== Polar metabolites of colloform stromatolite-forming microbial mats from Hamelin Pool, Shark Bay (positive-mode LC-MS) ==

Colloform mats are one of the microbial mat types that build living stromatolites in the hypersaline waters of Hamelin Pool, Shark Bay, Western Australia. Pieces of mat were cut from the field, preserved in RNAlater and frozen. Their small polar molecules were then profiled by reversed-phase liquid chromatography and Orbitrap mass spectrometry in positive ionisation mode.

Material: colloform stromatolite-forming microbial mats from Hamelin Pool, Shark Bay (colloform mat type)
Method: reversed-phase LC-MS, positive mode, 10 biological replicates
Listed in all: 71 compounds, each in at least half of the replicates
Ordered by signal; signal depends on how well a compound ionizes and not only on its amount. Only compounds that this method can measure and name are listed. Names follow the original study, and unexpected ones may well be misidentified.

1. Betaine
2. Stachydrine
3. Carnitine
4. Trigonelline
5. Proline
6. Leucine
7. Deoxycarnitine
8. Choline
9. Guanine
10. Phenylalanine
11. Creatinine
12. Adenine
13. Isoleucine
14. N-Methyl-D-aspartic acid
15. Pyroglutamic acid
16. Hypoxanthine
17. Hexose
18. Tryptophan
19. Urocanic acid
20. 5'-Deoxyadenosine
21. Cytidine
22. N-Formylkynurenine
23. Isocytosine
24. 4-Guanidinobutanoic acid
25. Alanine or Sarcosine
26. 2-Hydroxyphenylalanine
27. Erythritol
28. Deoxycytidine
29. 5-Aminolevulinic acid
30. GABA
31. Picolinic acid
32. Aspartic acid
33. Glycylleucine
34. Tyramine
35. Phenethylamine
36. Hexose disaccharide
37. Leucylproline
38. Gluconic acid or Gulonolactone
39. 3,4-Dimethylbenzoic acid
40. 5-Hydroxymethylfurfural
41. 5-Hydroxy-N-formylkynurenine
42. Pipecolic acid
43. Pantothenic acid
44. Tetrahydrothiophene 1-oxide
45. Uracil
46. Adenosine
47. N-Acetylputrescine
48. Cytosine
49. Uric acid
50. Ribose
51. N-Acetylglutamic acid
52. Pyridoxal
53. trans-Cinnamic acid
54. Uridine
55. 4-Hydroxyphenylglycine
56. Ergothioneine
57. Succinic acid
58. 2,4-Dihydroxypteridine
59. Imidazoleacetic acid
60. N-Acetylarginine
61. Deoxyuridine
62. Allothreonine
63. Palmitoleic acid
64. Nicotinamide
65. 3-Methyl-2-oxindole
66. trans-Cinnamaldehyde
67. 3-Amino-5-hydroxybenzoic acid
68. Nicotinamide N-oxide
69. Citramalic acid
70. N-Acetylglycine
71. Glutaric acid

Glycine betaine leads the list, followed by stachydrine, carnitine and trigonelline. All of these are compatible solutes that microbes accumulate to cope with high salinity, as expected for Hamelin Pool. Amino acids such as proline, leucine and phenylalanine and nucleobases such as guanine and adenine come next.